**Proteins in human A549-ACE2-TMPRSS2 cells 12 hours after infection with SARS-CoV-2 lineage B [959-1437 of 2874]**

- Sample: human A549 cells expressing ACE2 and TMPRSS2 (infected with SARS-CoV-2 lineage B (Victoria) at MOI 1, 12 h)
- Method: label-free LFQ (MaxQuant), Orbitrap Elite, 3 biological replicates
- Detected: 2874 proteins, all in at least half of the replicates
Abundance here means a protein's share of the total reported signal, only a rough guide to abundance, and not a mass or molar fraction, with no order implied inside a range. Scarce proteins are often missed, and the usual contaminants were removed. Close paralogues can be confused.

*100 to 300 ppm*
ACOT9; AK1; ALDOC; APEH; API5; ARL3; BAG6; CIAPIN1; CLPTM1; CLPX.
CSNK2A2; CTBP2; DARS2; DUSP3; DYNC1LI1; EIF1AX/EIF1AY; ELOC; ERGIC1; GNPNAT1; KHDRBS1.
KLC1; LMAN2; LPP; MAP2K2; MAVS; NANS; NAT10; NDUFS2; NDUFV1; NIP7.
NPC2; NUFIP2; NUP155; OAT; PABPC4; PC; PDCD11; PDCD6; PITPNB; PKP3.
PNPT1; PPP1CB; PPP2R2A; PRRC2C; PTGES2; PTK2; PTRH2; PUM3; RBM3; SAFB.
SCFD1; SEC13; SEC23B; SLK; SMS; SRP68; SRP9; SUPT5H; SURF4; TMEM205.
TMEM43; TPD52; TTLL12; UBE2M; UQCR10; XPO7; ZYX.

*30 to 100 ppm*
ABCC3; ABCD3; ABCF1; ABHD14B; ABI1; ACAA1; ACBD3; ACBD5; ACOT1/ACOT2; ACOX1; ACSL4; ADAM10; ADRM1; AGK; AIMP2; ALCAM; ALDH1A3; ALDH9A1; ANKFY1; ANXA6; ANXA8L1/ANXA8.
AP1B1; AP1G1; AP1M1; AP2A2; AP2M1; AP3B1; AP3D1; ARF6; ARHGEF1; ARL6IP5; ARPC5L; ATP1B3; ATP5F1D; ATP5MK; ATP6V1B2; ATXN2L; B4DLN1 (cDNA FLJ60124, highly similar to Mitochondrial dicarboxylate carrier); BAIAP2L1; BAZ1B; BCLAF1; BLMH.
BOP1; BTF3L4; CAPG; CARHSP1; CAVIN2; CBX5; CCAR1; CDC42; CDC5L; CEBPZ; CERS2; CHD4; CHMP4B; CHP1; CLASP1; CLIP1; CNN2; CNN3; CNP; COASY; COLGALT1.
COPE; COPS2; COPS3; COPS4; COPS5; COPS6; COX6B1; CPNE1; CPOX; CPSF3; CPSF6; CPSF7; CRK; CSNK2B; CTNNB1; CUL4B; CZIB; DAZAP1; DBN1; DBNL; DDX24.
DDX39A; DDX46; DECR1; DHCR24; DHCR7; DLAT; DNAAF5; DNAJA2; DNAJA3; DNAJB1; DNAJC7; DNAJC9; DNM2; DNMT1; DRG1; DTYMK; DYNC1I2; EBNA1BP2; ECI1; EEA1; EFL1.
EHD4; EIF2AK2; EIF3J; EIF4A2; ELAC2; ELOB; ELOVL1; EMC1; EMD; EMG1; EML4; ENO2; ENOPH1; EPB41L2; EPS8L2; ERLIN1; ERLIN2; ERP44; ESD; EWSR1; EXOSC10.
FADS2; FAF2; FAM50A; FAM98A; FAR1; FDXR; FLOT2; FTSJ3; G3BP2; GALE; GALNT2; GATD3; GBE1; GBF1; GEMIN5; GNE; GNPDA1; GNS; GPD2; GPS1; GRWD1.
GTF2I; H1-10; H2AC1/H2AX; H2AC6/H2AC25/H2AC4; HADH; HAT1; HDAC2; HERC4; HEXA; HEXB; HIBADH; HM13; HMOX2; HP1BP3; HPCAL1; HTATIP2; IDH2; IDH3G; IDI1; IGF2BP3; IL18.
IMPA1; INA; IRF2BP2; IST1; ITGB5; ITPR3; KATNAL2; KIF23; LACTB2; LAP3; LARP4; LMO7; LSM2; M6PR; MACF1; MAPK1; MARCKS; MAT2B; MCCC2; MCU; ME2.
MEMO1; MESD; MID1; MPRIP; MPST; MRPL39; MRPL4; MRPS22; MRPS23; MRTO4; MSH2; MSH6; MTA2; MTDH; MTHFD2; MYO18A; NAA10; NAA50; NAGK; NASP; NCAPG.
NCKAP1; NCLN; NDRG3; NDUFA10; NDUFA13; NDUFA4; NDUFA9; NDUFB10; NDUFV2; NIFK; NIPSNAP1; NLRP2; NNMT; NOB1; NOL11; NOL6; NOLC1; NPLOC4; NPM3; NRBP1; NRDC.
NUCB2; NUP133; NUP214; NUP62; NUP85; OAS3; OGT; OSBP; PABPN1; PAIP1; PAK4; PARP4; PBDC1; PCYOX1; PDAP1; PDCD10; PDLIM7; PDXDC1; PELP1; PFDN2; PFKL.
PFKM; PGP; PGRMC1; PHPT1; PITPNA; PLIN2; PLOD3; PLS1; PMM2; PNPO; POFUT1; POLDIP2; POLR1C; POLR2B; POLR2H; PPIF; PPIL1; PPME1; PPP6C; PPP6R3; PREP.
PRMT3; PRPF31; PRPF4; PRPSAP2; PSIP1; PSMD8; PSMF1; PSPC1; PTMA; PTPA; PTPN1; PTPN11; PUS7; PXN; QDPR; RAB18; RAB1A; RACGAP1; RAD50; RBBP4; RBM4.
RBM8A; RDH11; RDX; RFC4; RFC5; RHEB; RHOG; RO60; ROCK2; RPL31; RPS15; RRAS; RRM2; RRP9; RTN3; S100A13; SAMM50; SAR1A; SARNP; SART3; SCAMP3.
SCP2; SCRIB; SDHB; SEC16A; SEC24C; SEPHS1; SEPTIN11; SERPINE1; SH3KBP1; SHMT1; SHTN1; SKIC8; SLC25A24; SMARCA5; SMC1A; SMC3; SMC4; SNRPG/SNRPGP15; SNX12; SNX2; SOD2.
SORD; SPAG9; SPCS1; SQLE; SRP54; SRPK1; SRPRB; SRRT; SRSF10; SRSF9; SSR1; STAM; STMN1; STT3A; STT3B; SYMPK; SYNGR2; SYPL1; TARDBP; TBCB; TBCD.
TBCE; TBL2; TCEA1; TCERG1; TCOF1; TECR; TES; THOP1; TKFC; TM9SF3; TMED7; TMEM14C; TMEM33; TMX1; TMX2; TNFAIP2; TNPO3; TNS4; TOP1; TOR1AIP1; TRAM1.
TRIP13; TRMT10C; TRMT112; TSG101; TSR1; TST; TWF1; UBE2D2/UBE2D3; UBE2K; UBE2O; UBLCP1; UBTF; UBXN1; UCHL5; UCK2; UFD1; UFM1; UGGT1; UNC45A; USP39; USP9X.
VBP1; VPS29; VPS4A; WDR12; WDR36; WDR43; XPNPEP1; XPOT; YARS2; ZC3HAV1; ZFR; ZMPSTE24; ZNF384.